== Drosophila melanogaster CG9297 (RE64616p) [Q6NL87] ==

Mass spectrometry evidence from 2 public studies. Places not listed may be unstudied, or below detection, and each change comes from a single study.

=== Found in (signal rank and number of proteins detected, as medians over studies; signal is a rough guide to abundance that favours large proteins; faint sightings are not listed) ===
• whole body [rank 290 of 3100 (1 study)]

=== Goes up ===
• salm knockdown vs wild type — indirect flight muscles of adult Drosophila melanogaster — 7.5x (n=2)

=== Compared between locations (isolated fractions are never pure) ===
• jump muscle vs flight muscle — Drosophila melanogaster — 16x higher (n=2)